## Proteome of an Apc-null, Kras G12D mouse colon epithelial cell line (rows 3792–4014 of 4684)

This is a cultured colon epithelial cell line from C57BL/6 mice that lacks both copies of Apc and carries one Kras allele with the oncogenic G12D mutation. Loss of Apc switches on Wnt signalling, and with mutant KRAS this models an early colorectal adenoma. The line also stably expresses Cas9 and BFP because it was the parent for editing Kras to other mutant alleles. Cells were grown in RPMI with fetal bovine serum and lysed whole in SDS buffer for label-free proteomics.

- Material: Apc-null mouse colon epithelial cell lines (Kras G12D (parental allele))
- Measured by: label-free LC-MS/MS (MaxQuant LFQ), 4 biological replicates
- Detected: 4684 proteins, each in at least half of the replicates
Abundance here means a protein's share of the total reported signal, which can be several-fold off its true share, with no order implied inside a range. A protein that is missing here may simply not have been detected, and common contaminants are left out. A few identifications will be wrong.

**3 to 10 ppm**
Protein AAR2 homolog (Aar2); L-aminoadipate-semialdehyde dehydrogenase-phosphopantetheinyl transferase (Aasdhppt); Acyl-CoA-binding domain-containing protein 6 (Acbd6); Aminoacylase-1 (Acy1); tRNA-specific adenosine deaminase 2 (Adat2); 2-aminoethanethiol dioxygenase (Ado); ADP-ribosylhydrolase ARH3 (Adprs); Axin interactor, dorsalization-associated protein (Aida); Akirin-2 (Akirin2); Delta-1-pyrroline-5-carboxylate dehydrogenase, mitochondrial (Aldh4a1); Succinate-semialdehyde dehydrogenase, mitochondrial (Aldh5a1); Alpha-aminoadipic semialdehyde dehydrogenase (Aldh7a1); GDP-Man:Man(3)GlcNAc(2)-PP-Dol alpha-1,2-mannosyltransferase (Alg11); Serine/threonine-protein kinase A-Raf (Araf); Rho GTPase-activating protein 27 (Arhgap27); Rho guanine nucleotide exchange factor 17 (Arhgef17).
E3 ubiquitin-protein ligase ARIH2 (Arih2); ADP-ribosylation factor-like protein 4C (Arl4c); ADP-ribosylation factor-like protein 8A (Arl8a); Aryl hydrocarbon receptor nuclear translocator (Arnt); Arylsulfatase A (Arsa); Activating transcription factor 7-interacting protein 1 (Atf7ip); Autophagy-related protein 2 homolog B (Atg2b); Serine-protein kinase ATM (Atm); Serine/threonine-protein kinase ATR (Atr); Beta-1,4-galactosyltransferase 1 (B4galt1); Branched-chain alpha-ketoacid dehydrogenase kinase (Bckdk); B-cell CLL/lymphoma 7 protein family member C (Bcl7c); BCLAF1 and THRAP3 family member 3 (Bclaf3); Mitochondrial chaperone BCS1 (Bcs1l); B box and SPRY domain-containing protein (Bspry); Calmodulin-regulated spectrin-associated protein 2 (Camsap2).
Coiled-coil domain-containing protein 137 (Ccdc137); Coiled-coil domain-containing protein 167 (Ccdc167); Mitochondrial potassium channel (Ccdc51); CD99 antigen-like protein 2 (Cd99l2); Anaphase-promoting complex subunit CDC26 (Cdc26); Cdc42 effector protein 4 (Cdc42ep4); Small ribosomal subunit protein mS37 (Chchd1); Serine/threonine-protein kinase Chk1 (Chek1); Protein capicua homolog (Cic); Claudin-6 (Cldn6/Cldn9); Dual specificity protein kinase CLK3 (Clk3); Lipid scramblase CLPTM1L (Clptm1l); Conserved oligomeric Golgi complex subunit 7 (Cog7); Coronin-2A (Coro2a); Beta/gamma crystallin domain-containing protein 3 (Crybg3); Tyrosine-protein kinase CSK (Csk).
Cysteine and glycine-rich protein 2 (Csrp2); CUE domain-containing protein 2 (Cuedc2); Lipoamide acyltransferase component of branched-chain alpha-keto acid dehydrogenase complex, mitochondrial (Dbt); Dynactin subunit 5 (Dctn5); Putative ATP-dependent RNA helicase DHX57 (Dhx57); Endoribonuclease Dicer (Dicer1); DnaJ homolog subfamily C member 16 (Dnajc16); Dedicator of cytokinesis protein 4 (Dock4); D-aminoacyl-tRNA deacylase 2 (Dtd2); Evolutionarily conserved signaling intermediate in Toll pathway, mitochondrial (Ecsit); EEF1A lysine methyltransferase 4 (Eef1akmt4/Eef1akmt4-Ece2); Transcription and mRNA export factor ENY2 (Eny2); Epsin-1 (Epn1); Protein FAM185A (Fam185a); Protein FAM3C (Fam3c); F-box only protein 21 (Fbxo21).
F-box only protein 7 (Fbxo7); Peptidyl-prolyl cis-trans isomerase FKBP5 (Fkbp5); FAD synthase (Flad1); FERM domain-containing protein 8 (Frmd8); Glutamyl-tRNA(Gln) amidotransferase subunit B, mitochondrial (Gatb); Intron Large complex component GCFC2 (Gcfc2); Gem-associated protein 7 (Gemin7); Flap endonuclease GEN homolog 1 (Gen1); Geranylgeranyl pyrophosphate synthase (Ggps1); Gap junction alpha-1 protein (Gja1); Golgin subfamily A member 1 (Golga1); GPI-anchor transamidase component GPAA1 (Gpaa1); G patch domain-containing protein 11 (Gpatch11); GPN-loop GTPase 3 (Gpn3); G-protein-signaling modulator 1 (Gpsm1); G protein-coupled receptor kinase 6 (Grk6).
G2 and S phase-expressed protein 1 (Gtse1); HAUS augmin-like complex subunit 4 (Haus4); Huntingtin-interacting protein 1 (Hip1); Hydroxymethylglutaryl-CoA lyase, mitochondrial (Hmgcl); Homer protein homolog 3 (Homer3); Heparan sulfate 2-O-sulfotransferase 1 (Hs2st1); Interferon-induced 35 kDa protein homolog (Ifi35); Immunity-related GTPase family M protein 1 (Irgm1); Influenza virus NS1A-binding protein homolog (Ivns1abp); Lysine-specific histone demethylase 1B (Kdm1b); KH homology domain-containing protein 4 (Khdc4); Kinesin-like protein KIF18B (Kif18b); Kinesin-associated protein 3 (Kifap3); KIF-binding protein (Kifbp); Kinesin-like protein KIFC3 (Kifc3); DNA/RNA-binding protein KIN17 (Kin).
Kelch-like protein 22 (Klhl22); EKC/KEOPS complex subunit Lage3 (Lage3); Leukocyte receptor cluster member 8 homolog (Leng8); Galectin-8 (Lgals8); Acyl-CoA:lysophosphatidylglycerol acyltransferase 1 (Lpgat1); Leucine-rich repeat and calponin homology domain-containing protein 4 (Lrch4); Latent-transforming growth factor beta-binding protein 1 (Ltbp1); Melanoma-associated antigen D1 (Maged1); Beta-mannosidase (Manba); Mitogen-activated protein kinase kinase kinase 7 (Map3k7); Mitogen-activated protein kinase 13 (Mapk13); Protein max (Max); Membrane-bound acylglycerophosphatidylinositol O-acyltransferase MBOAT7 (Mboat7); Microspherule protein 1 (Mcrs1); Chromatin modification-related protein MEAF6 (Meaf6); Mediator of RNA polymerase II transcription subunit 20 (Med20).
Mediator of RNA polymerase II transcription subunit 25 (Med25); eEF1A lysine and N-terminal methyltransferase (Mettl13); Methyltransferase-like 26 (Mettl26); Mannose-P-dolichol utilization defect 1 protein (Mpdu1); MAGUK p55 subfamily member 7 (Mpp7); Small ribosomal subunit protein uS17m (Mrps17); Small ribosomal subunit protein bS1m (Mrps28); Small ribosomal subunit protein mS34 (Mrps34); Methenyltetrahydrofolate synthase domain-containing protein (Mthfsd); Myotubularin-related protein 9 (Mtmr9); Mevalonate kinase (Mvk); Nuclear factor 1 X-type (Nfix); NF-kappa-B-repressing factor (Nkrf); Nuclear exosome regulator NRDE2 (Nrde2); Neuropilin-2 (Nrp2); Histone-lysine N-methyltransferase NSD2 (Nsd2).
E3 SUMO-protein ligase NSE2 (Nsmce2); Cancer-related nucleoside-triphosphatase homolog (Ntpcr); NTF2-related export protein 1 (Nxt1); OCIA domain-containing protein 2 (Ociad2); 2-oxoglutarate and iron-dependent oxygenase domain-containing protein 3 (Ogfod3); Oxysterol-binding protein-related protein 2 (Osbpl2); Ubiquitin thioesterase otulin (Otulin); 4'-phosphopantetheine phosphatase (Pank4); Protein PAT1 homolog 1 (Patl1); Pterin-4-alpha-carbinolamine dehydratase (Pcbd1); Peroxisomal ATPase PEX6 (Pex6); E3 SUMO-protein ligase PIAS1 (Pias1); Piezo-type mechanosensitive ion channel component 1 (Piezo1); GPI-anchor transamidase component PIGT (Pigt); Phosphatidylinositol 3-kinase regulatory subunit alpha (Pik3r1); Phosphoinositide 3-kinase regulatory subunit 4 (Pik3r4).
Plakophilin-4 (Pkp4); 1-phosphatidylinositol 4,5-bisphosphate phosphodiesterase eta-1 (Plch1); Pleckstrin-2 (Plek2); GDP-fucose protein O-fucosyltransferase 2 (Pofut2); DNA polymerase epsilon subunit 2 (Pole2); DNA-directed RNA polymerases I, II, and III subunit RPABC5 (Polr2l); DNA-directed RNA polymerase III subunit RPC8 (Polr3h); Liprin-alpha-2 (Ppfia2); Peptidyl-prolyl cis-trans isomerase C (Ppic); Peptidyl-prolyl cis-trans isomerase-like 4 (Ppil4); Palmitoyl-protein thioesterase 1 (Ppt1); Protein kinase C alpha type (Prkca); Prostaglandin reductase 2 (Ptgr2); Receptor-type tyrosine-protein phosphatase F (Ptprf); Splicing factor C9orf78 homolog (Q3TQI7); Uncharacterized protein C9orf40 homolog (Q8VCE4).
Ashwin (Q922M7); UPF0449 protein C19orf25 homolog (Q9D7E4); R3H domain-containing protein 2 (R3hdm2); Rab5 GDP/GTP exchange factor (Rabgef1); RAF proto-oncogene serine/threonine-protein kinase (Raf1); RNA guanine-N7 methyltransferase activating subunit (Ramac); RNA-binding protein 12B-B (Rbm12b2/Rbm12b1); RNA-binding protein 33 (Rbm33); RNA-binding protein 5 (Rbm5); Riboflavin kinase (Rfk); E3 ubiquitin-protein ligase RLIM (Rlim); Regulation of nuclear pre-mRNA domain-containing protein 1A (Rprd1a); Lysine-specific demethylase 9 (Rsbn1); Runt-related transcription factor 2 (Runx2); Protein S100-A13 (S100a13); Serine--tRNA ligase, mitochondrial (Sars2).
Splicing factor, arginine/serine-rich 19 (Scaf1); Lysosome membrane protein 2 (Scarb2); Sentrin-specific protease 3 (Senp3); Histone-lysine N-methyltransferase SETD1A (Setd1a); Protein SHQ1 homolog (Shq1); Pre-mRNA-splicing factor SLU7 (Slu7); Nonsense-mediated mRNA decay factor SMG5 (Smg5); Single-strand selective monofunctional uracil DNA glycosylase (Smug1); Protein-lysine N-trimethyltransferase SMYD5 (Smyd5); Vacuolar-sorting protein SNF8 (Snf8); Sorting nexin-17 (Snx17); Syntaxin-18 (Stx18); Syntaxin-4 (Stx4); TGF-beta-activated kinase 1 and MAP3K7-binding protein 3 (Tab3); Translational activator of cytochrome c oxidase 1 (Taco1); Transcription initiation factor TFIID subunit 5 (Taf5).
Serine/threonine-protein kinase TAO1 (Taok1); TBC1 domain family member 13 (Tbc1d13); Tubulin-specific chaperone C (Tbcc); Tudor and KH domain-containing protein (Tdrkh); Terminal nucleotidyltransferase 4B (Tent4b); Protein THEM6 (Them6); Cytotoxic granule associated RNA binding protein TIA1 (Tia1); Mitochondrial import inner membrane translocase subunit Tim22 (Timm22); Transducin-like enhancer protein 3 (Tle3); Transmembrane protein 126A (Tmem126a); Transmembrane protein 176B (Tmem176b); Transmembrane protein 79 (Tmem79); TNFAIP3-interacting protein 1 (Tnip1); U5 small nuclear ribonucleoprotein TSSC4 (Tssc4); Terminal uridylyltransferase 7 (Tut7); Ubiquitin-associated and SH3 domain-containing protein B (Ubash3b).
Ubiquitin-conjugating enzyme E2 E1 (Ube2e1); NEDD8-conjugating enzyme UBE2F (Ube2f); Ubiquitin-conjugating enzyme E2 G1 (Ube2g1); Ubiquitin carboxyl-terminal hydrolase 3 (Usp3); Vezatin (Vezt); Protein virilizer homolog (Virma); V-set and immunoglobulin domain-containing protein 10 (Vsig10); Vesicle transport through interaction with t-SNAREs homolog 1A (Vti1a); WD repeat-containing protein 48 (Wdr48); WD and tetratricopeptide repeats protein 1 (Wdtc1); Zinc finger homeobox protein 3 (Zfhx3); Zinc finger MYM-type protein 4 (Zmym4); Zinc finger protein 148 (Znf148); Zinc finger protein 428 (Znf428); NFX1-type zinc finger-containing protein 1 (Znfx1).